Mouse primary cortical neurons with catalytically inactive BACE1 (D289N) versus wild type: cell lysate proteome

Cortical neurons from embryonic day 16 mouse littermates were cultured for six days and lysed. One group was homozygous for a knock-in BACE1 D289N mutation, which removes one of the catalytic aspartates and abolishes protease activity while keeping the protein. The comparison with wild-type littermates asks which proteins build up in cells when BACE1 can no longer cleave them.

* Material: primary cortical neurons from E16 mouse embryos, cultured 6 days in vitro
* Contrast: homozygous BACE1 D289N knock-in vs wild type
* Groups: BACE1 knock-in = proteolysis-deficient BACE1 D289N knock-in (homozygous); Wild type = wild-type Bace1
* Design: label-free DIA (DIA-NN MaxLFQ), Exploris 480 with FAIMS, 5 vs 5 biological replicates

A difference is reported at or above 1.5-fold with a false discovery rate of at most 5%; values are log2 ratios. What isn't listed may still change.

Of 6954 proteins tested, 2 were higher and none lower in “BACE1 knock-in” than in “Wild type”.

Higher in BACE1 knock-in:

| Gene name | Accession | Name | Log2 fold change | Replicates agreeing |
| --- | --- | --- | --- | --- |
| Aplp1 | Q03157 | Amyloid beta precursor like protein 1 | +1.4 | 5/5 |
| Cntn2 | Q61330 | Contactin-2 | +1.3 | 5/5 |

APLP1 and contactin-2 are both established BACE1 substrates, so a rise in their cellular levels fits full-length protein accumulating when ectodomain shedding is blocked.